Title: SlArf, SlArf protein ( Xyl3protein ), Solanum lycopersicum

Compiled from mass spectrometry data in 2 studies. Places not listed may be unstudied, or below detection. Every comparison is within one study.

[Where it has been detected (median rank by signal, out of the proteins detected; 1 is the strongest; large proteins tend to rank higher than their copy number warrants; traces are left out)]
  xylem sap: #32 of 340 (1 study)
  xylem sap (Solanum lycopersicum with Fusarium oxysporum): #38 of 360 (1 study)
  pollen: #860 of 2800 (1 study)